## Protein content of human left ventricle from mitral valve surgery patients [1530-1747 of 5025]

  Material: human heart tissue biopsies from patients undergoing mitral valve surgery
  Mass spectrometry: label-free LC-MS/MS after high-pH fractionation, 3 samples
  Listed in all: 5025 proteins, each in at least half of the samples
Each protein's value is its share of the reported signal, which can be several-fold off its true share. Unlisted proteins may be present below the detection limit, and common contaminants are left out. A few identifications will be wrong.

GALM (Galactose mutarotase) [Q96C23]: 41 ppm; ITGAV (Integrin alpha-V) [P06756]: 41 ppm; DNAJA4 (DnaJ homolog subfamily A member 4) [Q8WW22]: 41 ppm; PRMT1 (Protein arginine N-methyltransferase 1) [Q99873]: 41 ppm; FILIP1 (Filamin-A-interacting protein 1) [Q7Z7B0]: 41 ppm; GNA11 (Guanine nucleotide-binding protein subunit alpha-11) [P29992]: 41 ppm; MAP3K20 (Mitogen-activated protein kinase kinase kinase 20) [Q9NYL2]: 41 ppm; TAX1BP3 (Tax1-binding protein 3) [O14907]: 41 ppm; AGT (Angiotensinogen) [P01019]: 41 ppm.
KCTD12 (BTB/POZ domain-containing protein KCTD12) [Q96CX2]: 41 ppm; FAM120A (Constitutive coactivator of PPAR-gamma-like protein 1) [Q9NZB2]: 40 ppm; CROCC (Rootletin) [Q5TZA2]: 40 ppm; EFTUD2 (116 kDa U5 small nuclear ribonucleoprotein component) [Q15029]: 40 ppm; TFRC (Transferrin receptor protein 1) [P02786]: 40 ppm; OPA3 (Optic atrophy 3 protein) [Q9H6K4]: 40 ppm; CD34 (Hematopoietic progenitor cell antigen CD34) [P28906]: 40 ppm; THAP4 (Peroxynitrite isomerase THAP4) [Q8WY91]: 40 ppm; CUL1 (Cullin-1) [Q13616]: 40 ppm.
TARS1 (Threonine--tRNA ligase 1, cytoplasmic) [P26639]: 40 ppm; MARS1 (Methionine--tRNA ligase, cytoplasmic) [P56192]: 40 ppm; DNAJB4 (DnaJ homolog subfamily B member 4) [Q9UDY4]: 40 ppm; MRPS17 (Small ribosomal subunit protein uS17m) [Q9Y2R5]: 40 ppm; FLOT1 (Flotillin-1) [O75955]: 40 ppm; NDUFAF1 (Complex I intermediate-associated protein 30, mitochondrial) [Q9Y375]: 40 ppm; C8B (Complement component C8 beta chain) [P07358]: 40 ppm; FAM114A2 (Protein FAM114A2) [Q9NRY5]: 40 ppm; ISCA2 (Iron-sulfur cluster assembly 2 homolog, mitochondrial) [Q86U28]: 40 ppm.
HDGF (Hepatoma-derived growth factor) [P51858]: 40 ppm; CISD3 (CDGSH iron-sulfur domain-containing protein 3, mitochondrial) [P0C7P0]: 40 ppm; GSTT2B (Glutathione S-transferase theta-2B) [P0CG30]: 40 ppm; CIAPIN1 (Anamorsin) [Q6FI81]: 40 ppm; HEXB (Beta-hexosaminidase subunit beta) [P07686]: 40 ppm; SDCBP (Syntenin-1) [O00560]: 40 ppm; RALY (RNA-binding protein Raly) [Q9UKM9]: 40 ppm; COQ10A (Coenzyme Q-binding protein COQ10 homolog A, mitochondrial) [Q96MF6]: 40 ppm; ROMO1 (Reactive oxygen species modulator 1) [P60602]: 40 ppm.
RPS5 (Small ribosomal subunit protein uS7) [P46782]: 40 ppm; EMILIN1 (EMILIN-1) [Q9Y6C2]: 39 ppm; FXR1 (RNA-binding protein FXR1) [P51114]: 39 ppm; TNPO1 (Transportin-1) [Q92973]: 39 ppm; PXN (Paxillin) [P49023]: 39 ppm; LRRC20 (Leucine-rich repeat-containing protein 20) [Q8TCA0]: 39 ppm; SLC30A9 (Proton-coupled zinc antiporter SLC30A9, mitochondrial) [Q6PML9]: 39 ppm; TOLLIP (Toll-interacting protein) [Q9H0E2]: 39 ppm; SNRPD1 (Small nuclear ribonucleoprotein Sm D1) [P62314]: 39 ppm.
OGDHL (2-oxoglutarate dehydrogenase-like, mitochondrial) [Q9ULD0]: 39 ppm; DCTN3 (Dynactin subunit 3) [O75935]: 39 ppm; VARS1 (Valine--tRNA ligase) [P26640]: 39 ppm; UBQLN1 (Ubiquilin-1) [Q9UMX0]: 39 ppm; BDH2 (Dehydrogenase/reductase SDR family member 6) [Q9BUT1]: 39 ppm; CA4 (Carbonic anhydrase 4) [P22748]: 39 ppm; GNG7 (Guanine nucleotide-binding protein G(I)/G(S)/G(O) subunit gamma-7) [O60262]: 39 ppm; SPAG9 (C-Jun-amino-terminal kinase-interacting protein 4) [O60271]: 39 ppm; EIF3I (eukaryotic translation initiation factor 3, subunit I) [ENSP00000362688]: 39 ppm.
PRKAB2 (5'-AMP-activated protein kinase subunit beta-2) [O43741]: 39 ppm; STRN (Striatin) [O43815]: 39 ppm; CFAP57 (cilia and flagella associated protein 57) [ENSP00000479773]: 39 ppm; STK38L (Serine/threonine-protein kinase 38-like) [Q9Y2H1]: 39 ppm; SUB1 (Activated RNA polymerase II transcriptional coactivator p15) [P53999]: 39 ppm; RPS13 (Small ribosomal subunit protein uS15) [P62277]: 39 ppm; UFD1 (Ubiquitin recognition factor in ER-associated degradation protein 1) [Q92890]: 39 ppm; CNP (2',3'-cyclic-nucleotide 3'-phosphodiesterase) [P09543]: 39 ppm; RALA (Ras-related protein Ral-A) [P11233]: 38 ppm.
RPL9 (Large ribosomal subunit protein uL6) [P32969]: 38 ppm; EPPK1 (Epiplakin) [P58107]: 38 ppm; SMYD2 (N-lysine methyltransferase SMYD2) [Q9NRG4]: 38 ppm; PYURF (Protein preY, mitochondrial) [Q96I23]: 38 ppm; HIGD2A (HIG1 domain family member 2A, mitochondrial) [Q9BW72]: 38 ppm; ARMT1 (Damage-control phosphatase ARMT1) [Q9H993]: 38 ppm; ENDOG (Endonuclease G, mitochondrial) [Q14249]: 38 ppm; WARS2 (Tryptophan--tRNA ligase, mitochondrial) [Q9UGM6]: 38 ppm; C2orf49 (Ashwin) [Q9BVC5]: 38 ppm.
OXSR1 (Serine/threonine-protein kinase OSR1) [O95747]: 38 ppm; TMEM43 (Transmembrane protein 43) [Q9BTV4]: 38 ppm; PDE3A (cGMP-inhibited 3',5'-cyclic phosphodiesterase 3A) [Q14432]: 38 ppm; CFHR1 (Complement factor H-related protein 1) [Q03591]: 38 ppm; COA6 (Cytochrome c oxidase assembly factor 6 homolog) [Q5JTJ3]: 38 ppm; GOLGA4 (Golgin subfamily A member 4) [Q13439]: 38 ppm; EIF3K (Eukaryotic translation initiation factor 3 subunit K) [Q9UBQ5]: 38 ppm; HDDC2 (5'-deoxynucleotidase HDDC2) [Q7Z4H3]: 38 ppm; HSPH1 (Heat shock protein 105 kDa) [Q92598]: 38 ppm.
MFN1 (Mitofusin-1) [Q8IWA4]: 37 ppm; HDHD3 (Haloacid dehalogenase-like hydrolase domain-containing protein 3) [Q9BSH5]: 37 ppm; COPS7A (COP9 signalosome complex subunit 7a) [Q9UBW8]: 37 ppm; HSPA12A (Heat shock 70 kDa protein 12A) [O43301]: 37 ppm; CTSZ (Cathepsin Z) [Q9UBR2]: 37 ppm; PRPF19 (Pre-mRNA-processing factor 19) [Q9UMS4]: 37 ppm; FMC1 (Protein FMC1 homolog) [Q96HJ9]: 37 ppm; BRIX1 (Ribosome biogenesis protein BRX1 homolog) [Q8TDN6]: 37 ppm; MRPS6 (Small ribosomal subunit protein bS6m) [P82932]: 37 ppm.
HLA-B (HLA class I histocompatibility antigen, B alpha chain) [P01889]: 37 ppm; NOMO2/NOMO3 (BOS complex subunit NOMO2) [Q5JPE7]: 37 ppm; RNPEP (Aminopeptidase B) [Q9H4A4]: 37 ppm; NPC2 (NPC intracellular cholesterol transporter 2) [P61916]: 37 ppm; MAPT (microtubule-associated protein tau) [ENSP00000340820]: 37 ppm; SCFD1 (Sec1 family domain-containing protein 1) [Q8WVM8]: 37 ppm; EIF3F (Eukaryotic translation initiation factor 3 subunit F) [O00303]: 37 ppm; AKR1C3 (Aldo-keto reductase family 1 member C3) [P42330]: 37 ppm; CNN3 (Calponin-3) [Q15417]: 37 ppm.
CMC2 (COX assembly mitochondrial protein 2 homolog) [Q9NRP2]: 36 ppm; CSE1L (Exportin-2) [P55060]: 36 ppm; MRPS26 (Small ribosomal subunit protein mS26) [Q9BYN8]: 36 ppm; C4BPA (C4b-binding protein alpha chain) [P04003]: 36 ppm; SLC16A1 (Monocarboxylate transporter 1) [P53985]: 36 ppm; AIMP2 (Aminoacyl tRNA synthase complex-interacting multifunctional protein 2) [Q13155]: 36 ppm; KIAA0368 [ENSP00000259335]: 36 ppm; MRPL49 (Large ribosomal subunit protein mL49) [Q13405]: 36 ppm; PITPNA (Phosphatidylinositol transfer protein alpha isoform) [Q00169]: 36 ppm.
ACSS2 (Acetyl-coenzyme A synthetase, cytoplasmic) [Q9NR19]: 36 ppm; ARPC5L (Actin-related protein 2/3 complex subunit 5-like protein) [Q9BPX5]: 36 ppm; TGFB1I1 (Transforming growth factor beta-1-induced transcript 1 protein) [O43294]: 36 ppm; PRKAR2B (cAMP-dependent protein kinase type II-beta regulatory subunit) [P31323]: 36 ppm; PDE1C (phosphodiesterase 1C, calmodulin-dependent 70kDa) [ENSP00000379496]: 36 ppm; SCARB2 (Lysosome membrane protein 2) [Q14108]: 36 ppm; MUSTN1 (Musculoskeletal embryonic nuclear protein 1) [Q8IVN3]: 36 ppm; ABHD14B (Putative protein-lysine deacylase ABHD14B) [Q96IU4]: 36 ppm; HOMER1 (Homer protein homolog 1) [Q86YM7]: 36 ppm.
NADK2 (NAD kinase 2, mitochondrial) [Q4G0N4]: 36 ppm; CAB39 (Calcium-binding protein 39) [Q9Y376]: 36 ppm; DENR (Density-regulated protein) [O43583]: 36 ppm; OBSL1 (Obscurin-like protein 1) [O75147]: 36 ppm; ACSL4 (Long-chain-fatty-acid--CoA ligase 4) [O60488]: 36 ppm; HSPA12B (Heat shock 70 kDa protein 12B) [Q96MM6]: 36 ppm; PERM1 (PGC-1 and ERR-induced regulator in muscle protein 1) [Q5SV97]: 36 ppm; RAP2C (Ras-related protein Rap-2c) [Q9Y3L5]: 36 ppm; WBP2 (WW domain-binding protein 2) [Q969T9]: 36 ppm.
PRKRA (Interferon-inducible double-stranded RNA-dependent protein kinase activator A) [O75569]: 36 ppm; LCP1 (Plastin-2) [P13796]: 36 ppm; GMFB (Glia maturation factor beta) [P60983]: 35 ppm; SLC25A13 (Electrogenic aspartate/glutamate antiporter SLC25A13, mitochondrial) [Q9UJS0]: 35 ppm; F12 (Coagulation factor XII) [P00748]: 35 ppm; TOR1AIP1 (Torsin-1A-interacting protein 1) [Q5JTV8]: 35 ppm; EIF3D (Eukaryotic translation initiation factor 3 subunit D) [O15371]: 35 ppm; CARS2 (Probable cysteine--tRNA ligase, mitochondrial) [Q9HA77]: 35 ppm; EHHADH (Peroxisomal bifunctional enzyme) [Q08426]: 35 ppm.
CIRBP (cold inducible RNA binding protein) [ENSP00000466897]: 35 ppm; GRB2 (Growth factor receptor-bound protein 2) [P62993]: 35 ppm; RPS14 (Small ribosomal subunit protein uS11) [P62263]: 35 ppm; G3BP2 (Ras GTPase-activating protein-binding protein 2) [Q9UN86]: 35 ppm; VLDLR (Very low-density lipoprotein receptor) [P98155]: 35 ppm; RBBP7 (Histone-binding protein RBBP7) [Q16576]: 35 ppm; TBC1D4 (TBC1 domain family member 4) [O60343]: 35 ppm; CHMP2A (Charged multivesicular body protein 2a) [O43633]: 35 ppm; MFF (Mitochondrial fission factor) [Q9GZY8]: 35 ppm.
SPHKAP (A-kinase anchor protein SPHKAP) [Q2M3C7]: 35 ppm; MARS2 (Methionine--tRNA ligase, mitochondrial) [Q96GW9]: 35 ppm; EXOG (Nuclease EXOG, mitochondrial) [Q9Y2C4]: 35 ppm; MRRF (Ribosome-recycling factor, mitochondrial) [Q96E11]: 35 ppm; NDUFC1 (NADH dehydrogenase [ubiquinone] 1 subunit C1, mitochondrial) [O43677]: 35 ppm; SH3BGR (SH3 domain binding glutamate-rich protein) [ENSP00000332513]: 35 ppm; HNRNPUL1 (Heterogeneous nuclear ribonucleoprotein U-like protein 1) [Q9BUJ2]: 35 ppm; MRPS25 (Small ribosomal subunit protein mS25) [P82663]: 35 ppm; COL12A1 (Collagen alpha-1(XII) chain) [Q99715]: 34 ppm.
RPIA (Ribose-5-phosphate isomerase) [P49247]: 34 ppm; NRP1 (Neuropilin-1) [O14786]: 34 ppm; ACTBL2 (Beta-actin-like protein 2) [Q562R1]: 34 ppm, seen in 2 of 3; RPS6 (Small ribosomal subunit protein eS6) [P62753]: 34 ppm; PECAM1 (Platelet endothelial cell adhesion molecule) [P16284]: 34 ppm; SRSF1 (Serine/arginine-rich splicing factor 1) [Q07955]: 34 ppm; PRPSAP2 (Phosphoribosyl pyrophosphate synthase-associated protein 2) [O60256]: 34 ppm; VPS4A (Vacuolar protein sorting-associated protein 4A) [Q9UN37]: 34 ppm; MRPS16 (Small ribosomal subunit protein bS16m) [Q9Y3D3]: 34 ppm.
COASY (Bifunctional coenzyme A synthase) [Q13057]: 34 ppm; SNX12 (Sorting nexin-12) [Q9UMY4]: 34 ppm; EIF5AL1 (Eukaryotic translation initiation factor 5A-1-like) [Q6IS14]: 34 ppm; CUL3 (Cullin-3) [Q13618]: 34 ppm; NUCKS1 (Nuclear ubiquitous casein and cyclin-dependent kinase substrate 1) [Q9H1E3]: 34 ppm; MCTS1 (Malignant T-cell-amplified sequence 1) [Q9ULC4]: 34 ppm; STXBP1 (Syntaxin-binding protein 1) [P61764]: 34 ppm; UQCR11 (Cytochrome b-c1 complex subunit 10) [O14957]: 34 ppm; PCYT1A (Choline-phosphate cytidylyltransferase A) [P49585]: 34 ppm.
ACSF3 (Malonate--CoA ligase ACSF3, mitochondrial) [Q4G176]: 34 ppm; SVIL (Supervillin) [O95425]: 34 ppm; STX7 (Syntaxin-7) [O15400]: 34 ppm; MRPL13 (Large ribosomal subunit protein uL13m) [Q9BYD1]: 34 ppm; NPEPL1 (Probable aminopeptidase NPEPL1) [Q8NDH3]: 34 ppm; DNPH1 (5-hydroxymethyl-dUMP N-hydrolase) [O43598]: 33 ppm; MRPL46 (Large ribosomal subunit protein mL46) [Q9H2W6]: 33 ppm; NAA15 (N-alpha-acetyltransferase 15, NatA auxiliary subunit) [Q9BXJ9]: 33 ppm; BAG2 (BAG family molecular chaperone regulator 2) [O95816]: 33 ppm.
VPS25 (Vacuolar protein-sorting-associated protein 25) [Q9BRG1]: 33 ppm; PSMD10 (26S proteasome non-ATPase regulatory subunit 10) [O75832]: 33 ppm; SDSL (Serine dehydratase-like) [Q96GA7]: 33 ppm; OSBP (Oxysterol-binding protein 1) [P22059]: 33 ppm; CLPB (Mitochondrial disaggregase) [Q9H078]: 33 ppm; LTBP4 (Latent-transforming growth factor beta-binding protein 4) [Q8N2S1]: 33 ppm; SARNP (SAP domain-containing ribonucleoprotein) [P82979]: 33 ppm; MCU (Calcium uniporter protein, mitochondrial) [Q8NE86]: 33 ppm; PRKG1 (cGMP-dependent protein kinase 1) [Q13976]: 33 ppm.
BRK1 (Protein BRICK1) [Q8WUW1]: 33 ppm; HIGD1A (HIG1 domain family member 1A, mitochondrial) [Q9Y241]: 33 ppm; UPF1 (Regulator of nonsense transcripts 1) [Q92900]: 33 ppm; BANF1 (Barrier-to-autointegration factor) [O75531]: 33 ppm; AAK1 (AP2-associated protein kinase 1) [Q2M2I8]: 33 ppm; OMA1 (Metalloendopeptidase OMA1, mitochondrial) [Q96E52]: 33 ppm; MTRES1 (Mitochondrial transcription rescue factor 1) [Q9P0P8]: 33 ppm; C8A (Complement component C8 alpha chain) [P07357]: 33 ppm; G3BP1 (Ras GTPase-activating protein-binding protein 1) [Q13283]: 33 ppm.
FKBP8 (Peptidyl-prolyl cis-trans isomerase FKBP8) [Q14318]: 33 ppm; UQCC2 (Ubiquinol-cytochrome c reductase complex assembly factor 2) [Q9BRT2]: 33 ppm; ACTR1B (Beta-centractin) [P42025]: 33 ppm; CKAP5 (Cytoskeleton-associated protein 5) [Q14008]: 33 ppm; VTA1 (Vacuolar protein sorting-associated protein VTA1 homolog) [Q9NP79]: 33 ppm; PODXL (Podocalyxin) [O00592]: 33 ppm; TSNAX (Translin-associated protein X) [Q99598]: 32 ppm; CORO1B (Coronin-1B) [Q9BR76]: 32 ppm; SNRPB/SNRPN (Small nuclear ribonucleoprotein-associated proteins B and B') [P14678]: 32 ppm.
UCHL5 (Ubiquitin carboxyl-terminal hydrolase isozyme L5) [Q9Y5K5]: 32 ppm; HCCS (Holocytochrome c-type synthase) [P53701]: 32 ppm; MRPL28 (Large ribosomal subunit protein bL28m) [Q13084]: 32 ppm; SEC24C (Protein transport protein Sec24C) [P53992]: 32 ppm; RECQL (ATP-dependent DNA helicase Q1) [P46063]: 32 ppm; LAMTOR5 (late endosomal/lysosomal adaptor, MAPK and MTOR activator 5) [ENSP00000256644]: 32 ppm; ILF2 (Interleukin enhancer-binding factor 2) [Q12905]: 32 ppm; HARS1 (Histidine--tRNA ligase, cytoplasmic) [P12081]: 32 ppm; ETFRF1 (Electron transfer flavoprotein regulatory factor 1) [Q6IPR1]: 32 ppm.
FAM210A (Protein FAM210A) [Q96ND0]: 32 ppm; MBNL1 (Muscleblind-like protein 1) [Q9NR56]: 32 ppm.